**Large ribosomal subunit protein eL13 (rpl-13) in Caenorhabditis elegans**

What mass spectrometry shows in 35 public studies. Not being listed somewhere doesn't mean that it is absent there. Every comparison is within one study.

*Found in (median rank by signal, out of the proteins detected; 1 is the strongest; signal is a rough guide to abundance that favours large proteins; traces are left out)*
* L4 larva  no. 26 of 3800 (2 studies, 7 to 44)
* whole body  no. 46 of 4900 (10 studies, middle half 22 to 93)
* gonad  no. 39 of 2500 (1 study)
* whole organism  no. 59 of 3800 (7 studies, 17 to 150)
* whole animal  no. 71 of 4700 (4 studies, 25 to 590)
* intestine  no. 61 of 2100 (1 study)
* embryo  no. 67 of 1900 (1 study)
* adult worm  no. 74 of 2100 (1 study)
* gravid adult  no. 96 of 3400 (1 study)
* larva  no. 98 of 3300 (1 study)
* germline  no. 48 of 720 (1 study)
* whole worm  no. 82 of 1400 (1 study)
* young adult  no. 150 of 3000 (4 studies, 56 to 390)
* dauer larva  no. 340 of 3100 (1 study)

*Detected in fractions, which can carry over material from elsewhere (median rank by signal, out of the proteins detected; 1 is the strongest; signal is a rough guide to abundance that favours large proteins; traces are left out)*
* L4 larva, mitochondria  no. 2 of 5900 (1 study)
* whole animal, polysomes  no. 18 of 2900 (1 study)
* whole animal, insoluble fraction  no. 71 of 3900 (1 study)
* larva, soluble fraction  no. 32 of 790 (1 study)
* whole-animal lysate, soluble fraction  no. 120 of 4000 (1 study)
* whole-animal lysate, insoluble fraction  no. 180 of 2700 (1 study)

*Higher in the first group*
* whole daf-2(e1370) mutant Caenorhabditis elegans larvae | L3 larvae (exiting dauer) vs dauer larvae | 4.8x (n=3)
* insoluble fraction of lysate from non-synchronized hsp-17 deletion Caenorhabditis elegans heated at 37 °C | added Hsp16.2 vs no added chaperone | 4.9x (n=4)

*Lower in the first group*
* single whole adult Caenorhabditis elegans worms | adult day 10 vs adult day 1 | 3.8x (n=10)
* single whole adult Caenorhabditis elegans worms | adult day 5 vs adult day 1 | 3.2x (n=11)
* whole adult C. elegans worms | day 5 vs day 1 of adulthood, wild type | 4x (n=4)
* whole adult C. elegans worms | day 15 vs day 1 of adulthood, wild type | 4.2x (n=4)
* whole adult Caenorhabditis elegans worms fed E. coli HT115 | tif-1A RNAi vs control RNAi at adult day 12 | 1.9x (n=5)
* whole adult Caenorhabditis elegans worms fed E. coli HT115 | adult day 12 vs adult day 2, both control RNAi | 2x (n=5)

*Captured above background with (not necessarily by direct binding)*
* anti-GFP pull-downs from RNase-treated embryo extracts of C. elegans expressing SUT-1::GFP | SUT-1::GFP pull-down vs control beads, RNase-treated extract | quantified only in SUT-1 GFP IP (n=3)